## RLIG1 (RNA ligase 1) in Homo sapiens (entries 1 to 158 of 316)

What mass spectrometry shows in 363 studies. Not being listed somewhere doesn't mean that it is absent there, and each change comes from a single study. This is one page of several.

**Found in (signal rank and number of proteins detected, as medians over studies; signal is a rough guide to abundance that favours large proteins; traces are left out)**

* hCMEC/D3 cells — #400 of 3200 (1 study)
* cultured cancer cells — #700 of 8300 (1 study)
* hematopoietic stem cells — #520 of 3500 (1 study)
* liver sinusoidal endothelial cells — #760 of 6800 (1 study)
* HEK293A cells — #760 of 4400 (1 study)
* imBMEP-A cells — #730 of 3500 (1 study)
* A431/CCKBR cells — #860 of 3500 (1 study)
* RC-K8 cells — #1300 of 7800 (1 study)
* Huh7 xenograft tumor (Homo sapiens with Mus musculus) — #1000 of 4400 (1 study)
* EGI-1 cells — #1400 of 5800 (1 study)
* hepatic stellate cells — #1500 of 6400 (1 study)
* 143B cells — #1300 of 4500 (1 study)
* MelJuso cells — #1200 of 3400 (1 study)
* blastocyst — #1600 of 5800 (1 study)
* epidermis of skin equivalent — #1400 of 3700 (1 study)
* SaOS-2 cells — #1900 of 7000 (1 study)
* OE33 cells — #1700 of 5500 (1 study)
* UM-UC-3 cells — #1800 of 5200 (1 study)
* organotypic epidermis — #2100 of 6700 (1 study)
* A549-ACE2 cells (Homo sapiens with Severe acute respiratory syndrome-related coronavirus) — #1900 of 5700 (1 study)
* SW620 cells — #2300 of 7200 (2 studies, 1600 to 2900)
* SW480 cells — #2500 of 8500 (3 studies, 2200 to 5800)
* SNU-C5 cells (Homo sapiens with Escherichia coli) — #2600 of 9100 (1 study)
* H1299 cells — #2400 of 7500 (2 studies, 860 to 3900)
* OV81.2 cells — #2300 of 7200 (1 study)
* SNU-C5 cells — #2500 of 8000 (1 study)
* HCT116 cells — #2200 of 6000 (21 studies, middle half 1600 to 3200)
* HL-60 cells — #2100 of 5500 (4 studies, 1500 to 3200)
* SK-N-BE(2)-C cells — #2100 of 4700 (1 study)
* prostate tumor orthograft (Homo sapiens with Mus musculus) — #1600 of 3000 (1 study)
* HT-1080 cells — #2400 of 6200 (4 studies, 1100 to 5000)
* 1321N1 cells — #3200 of 11000 (1 study)
* HPB-ALL cells — #1800 of 3200 (1 study)
* Ewing sarcoma cells — #2600 of 7300 (1 study)
* U251 cells — #2300 of 5400 (1 study)
* A375R cells — #2400 of 5600 (1 study)
* KG-1 cells — #2500 of 6000 (1 study)
* SK-OV-3 cells — #2200 of 4800 (1 study)
* A375 cells — #2500 of 6200 (10 studies, middle half 2000 to 3300)
* soleus muscle — #2400 of 5800 (1 study)
* N/TERT keratinocytes — #2200 of 4700 (1 study)
* IMR-90 cells — #2800 of 7500 (1 study)
* PLB-985 cells — #2500 of 5900 (1 study)
* fibroblasts — #2700 of 6800 (1 study)
* UMRC-2 cells — #1600 of 2400 (1 study)
* NB4 cells — #2500 of 6000 (1 study)
* cultured breast cell line — #2700 of 6900 (1 study)
* Flp-In 293 cells — #2900 of 7700 (1 study)
* UT-7 cells — #2500 of 5900 (1 study)
* SCC61 cells — #1900 of 3300 (1 study)
* HaCaT cells — #2800 of 7100 (2 studies, 2700 to 2800)
* SK-N-SH cells (Homo sapiens with Severe acute respiratory syndrome coronavirus 2) — #2300 of 4600 (1 study)
* BE(2)-C cells — #2900 of 7400 (1 study)
* RS4;11 cells — #2600 of 5800 (1 study)
* PANC-1 cells — #3000 of 7800 (3 studies, 2300 to 3200)
* PNT1A cells — #2500 of 5300 (1 study)
* skin fibroblasts — #2600 of 5700 (3 studies, 1600 to 2600)
* OCI-AML2 cells — #2700 of 6100 (1 study)
* Caco-2 cells (Homo sapiens with Severe acute respiratory syndrome coronavirus 2) — #2400 of 4700 (2 studies, 2300 to 2400)
* HEK293 cells — #2900 of 6900 (29 studies, middle half 2000 to 3500)
* HEK293 Flp-In cells — #3200 of 8400 (1 study)
* DAOY cells — #2700 of 5900 (2 studies)
* KM12 cells — #2300 of 4300 (1 study)
* 2-cell embryo — #2800 of 6100 (1 study)
* limbal epithelial stem cells — #2300 of 4100 (1 study)
* A549-ACE2 cells (Homo sapiens with Severe acute respiratory syndrome coronavirus 2) — #2700 of 5700 (3 studies, 1900 to 2700)
* OCI-AML3 cells — #2500 of 5100 (2 studies, 2200 to 2800)
* HEK293T cells — #2700 of 5800 (28 studies, middle half 1900 to 3200)
* Kasumi-1 cells — #2600 of 5200 (2 studies, 2100 to 3100)
* SD-1 cells — #2700 of 5700 (1 study)
* A673 cells — #2800 of 5900 (2 studies, 2500 to 3000)
* MOLT-4 cells — #2800 of 6100 (1 study)
* A549-ACE2 cells — #2700 of 5700 (3 studies, 1800 to 3600)
* Merkel cell carcinoma xenograft tumor (Homo sapiens with Mus musculus) — #3800 of 11000 (1 study)
* ML-2 cells — #2800 of 5800 (1 study)
* bone marrow mesenchymal stromal cells — #2800 of 5800 (1 study)
* K562 cells — #2900 of 6400 (14 studies, middle half 2800 to 3800)
* KG-1a cells — #2800 of 6000 (1 study)
* T-REx-293 cells — #3100 of 7100 (2 studies)
* SK-MEL-147 cells — #3300 of 8000 (1 study)
* THP-1 cells — #2900 of 6100 (6 studies, 770 to 4200)
* SIG-M5 cells — #2800 of 5800 (1 study)
* umbilical vein endothelial cells — #2900 of 6300 (2 studies, 1300 to 4500)
* dermal fibroblasts — #3200 of 7100 (2 studies, 2400 to 3900)
* differentiated neural progenitor cells — #2900 of 5900 (1 study)
* MM.1S cells — #3300 of 7600 (2 studies, 3300 to 3400)
* OCI-AML5 cells — #2900 of 5900 (1 study)
* H460 cells — #3100 of 6500 (1 study)
* WaGa cells (Homo sapiens with Merkel cell polyomavirus) — #2400 of 4000 (1 study)
* PL-21 cells — #2900 of 5700 (1 study)
* liver — #3000 of 6100 (3 studies, 2600 to 5500)
* HaCaT cells (Homo sapiens with Human alphaherpesvirus 1) — #2900 of 5800 (1 study)
* Caki-1 cells — #2200 of 3400 (1 study)
* MFM223 and MDA-MB-231 cells — #3200 of 6900 (1 study)
* HEL92.1.7 cells — #3000 of 5800 (1 study)
* H441 cells — #3400 of 7600 (1 study)
* synovial fibroblasts — #3000 of 6000 (1 study)
* GAMG cells — #3300 of 7000 (2 studies, 2400 to 4200)
* lymphoma cell lines — #3800 of 9100 (1 study)
* AC16 cells (Homo sapiens with Severe acute respiratory syndrome coronavirus 2) — #2600 of 4400 (1 study)
* skin — #2600 of 4300 (2 studies, 1900 to 3400)
* OVCAR-8 cells — #3200 of 6600 (1 study)
* A-498 cells — #3400 of 7400 (1 study)
* PC-3 cells — #3300 of 7000 (6 studies, 1500 to 5600)
* Ishikawa cells — #2900 of 5400 (2 studies, 2400 to 3500)
* HFFF-TERT fibroblasts (Homo sapiens with human cytomegalovirus) — #3400 of 7300 (1 study)
* AML cells — #3200 of 6200 (2 studies, 2800 to 3600)
* SUM159PT cells — #3200 of 6400 (2 studies, 2100 to 4300)
* ACHN cells — #2400 of 3400 (1 study)
* MCF7 and T47D cells — #3500 of 7400 (1 study)
* 22Rv1 cells — #3000 of 5600 (4 studies, 2500 to 3400)
* keratinocytes — #2500 of 3700 (2 studies, 2200 to 2700)
* HCCLM3 cells — #3100 of 5800 (1 study)
* hTERT RPE-1 cells — #3600 of 7800 (2 studies, 3600 to 3700)
* EOL-1 cells — #3100 of 5900 (1 study)
* pancreatic cancer cells — #3500 of 7000 (2 studies, 2700 to 4300)
* T24 cells — #3100 of 5700 (1 study)
* A1847 cells — #2800 of 4400 (1 study)
* skin organoid epidermis — #3500 of 7100 (1 study)
* ovarian clear cell carcinoma cells — #3300 of 6100 (1 study)
* A2780 cells — #3600 of 7600 (2 studies, 3300 to 4000)
* MEG-01 cells — #3600 of 7400 (1 study)
* A549 cells — #3600 of 7300 (13 studies, middle half 2500 to 4500)
* SKM-1 cells — #3300 of 6000 (1 study)
* giant cell tumor of bone cells — #3500 of 7000 (1 study)
* ME-1 cells — #3200 of 5800 (1 study)
* LS1034 cells — #3800 of 7900 (1 study)
* DU145 cells — #3400 of 6200 (2 studies, 2900 to 3800)
* A549 cells (Homo sapiens with Severe acute respiratory syndrome coronavirus 2) — #2900 of 4500 (1 study)
* SKOV3-IP1 cells — #3400 of 6300 (1 study)
* U-937 cells — #3500 of 6500 (2 studies, 2600 to 4400)
* HCT-15 cells — #3200 of 5400 (1 study)
* HPNE cells — #3000 of 4900 (1 study)
* HUVEC-CS cells — #3300 of 5900 (1 study)
* prostate cancer cells — #4000 of 8400 (2 studies, 3300 to 4700)
* HUVEC — #3500 of 6500 (1 study)
* bone marrow plasma cells — #3400 of 5900 (1 study)
* Jurkat cells — #3600 of 7000 (8 studies, middle half 2600 to 4100)
* A549 cells (Homo sapiens with Simian adenovirus Y25 with Severe acute respiratory syndrome coronavirus 2) — #3500 of 6400 (1 study)
* KM12L4a cells — #3300 of 5600 (1 study)
* RPE1 cells — #3000 of 4600 (3 studies, 1400 to 3300)
* Ramos cells — #3700 of 6800 (1 study)
* A431 cells — #4000 of 8000 (2 studies, 3200 to 4700)
* LNCaP cells — #3600 of 6400 (4 studies, 3400 to 4100)
* osteosarcoma cells — #3800 of 7100 (1 study)
* bronchial epithelial cells — #3300 of 5500 (1 study)
* HMy2.C1R cells — #3900 of 7700 (1 study)
* fibroblasts (Homo sapiens with Human betaherpesvirus 5) — #3700 of 6900 (1 study)
* LS180 cells — #4700 of 11000 (1 study)
* mesenchymal stem cells — #3900 of 7500 (1 study)
* BLM cells — #4000 of 7700 (1 study)
* MOLM-13 cells — #3500 of 5800 (3 studies, 1400 to 5900)
* Caco-2 cells — #3500 of 5700 (2 studies, 2300 to 4600)
* RKO cells — #3900 of 7000 (3 studies, 2700 to 4400)
* urothelial cells — #4000 of 7500 (1 study)
* urothelial cells (Homo sapiens with BK polyomavirus) — #4000 of 7500 (1 study)
* microglia — #3900 of 7200 (1 study)
* colorectal cancer organoids — #3700 of 6200 (1 study)